**ATP synthase subunit alpha, chloroplastic (atpA), Oryza sativa**

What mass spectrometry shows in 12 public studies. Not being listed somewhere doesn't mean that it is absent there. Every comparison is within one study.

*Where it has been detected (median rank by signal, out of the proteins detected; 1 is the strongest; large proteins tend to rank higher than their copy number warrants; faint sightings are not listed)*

* seedling [rank 4 of 4200 (1 study)]
* leaf [rank 9 of 6800 (6 studies, 1 to 1100)]
* shoot [rank 16 of 4300 (1 study)]
* shoot (Oryza sativa with Rhizoctonia solani) [rank 16 of 4300 (1 study)]
* seed [rank 60 of 6000 (1 study)]
* leaf (Oryza sativa with Schizotetranychus oryzae) [rank 36 of 510 (1 study)]
* cultured cells [rank 77 of 1900 (1 study)]

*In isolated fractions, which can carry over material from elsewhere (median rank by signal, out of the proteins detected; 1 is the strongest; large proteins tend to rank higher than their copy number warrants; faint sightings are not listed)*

* chloroplasts, membranes [rank 2 of 440 (1 study)]
* shoot, extracellular vesicles (Oryza sativa with Rhizoctonia solani) [rank 100 of 3300 (1 study)]
* leaf, plasma membrane [rank 81 of 2000 (1 study)]
* shoot, extracellular vesicles [rank 120 of 3900 (1 study)]
* mature grain, starch granules [rank 96 of 1200 (1 study)]

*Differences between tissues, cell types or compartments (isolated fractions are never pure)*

* seed vs leaf — Oryza sativa — 1.8× lower (n=3)